**Cricetulus griseus LONP1 Lon protease homolog, mitochondrial**

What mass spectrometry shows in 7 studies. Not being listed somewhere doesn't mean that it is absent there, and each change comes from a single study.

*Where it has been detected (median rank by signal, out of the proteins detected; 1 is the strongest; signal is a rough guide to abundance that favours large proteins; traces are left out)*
* CHO-K1GS cells  #380 of 4700 (1 study)
* CHO-K1 cells  #410 of 3700 (4 studies, 94 to 880)
* V79 cells  #630 of 2200 (1 study)
* CHO cells  #610 of 1100 (1 study)

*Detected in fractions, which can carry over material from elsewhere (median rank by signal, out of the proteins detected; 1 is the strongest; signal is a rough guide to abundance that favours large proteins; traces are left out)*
* CHO cells, subcellular fractions pooled  #420 of 4600 (1 study)

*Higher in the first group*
* CHO DP-12 cells in fed-batch suspension culture, day 6; concentrated feed (hyperosmolality) vs control medium addition, day 6: 1.8-fold (n=4)
* non-antibody-producing CHO-K1GS cells grown in shake-flask culture; stationary phase (168 h) vs exponential growth phase (96 h): 1.7-fold (n=4)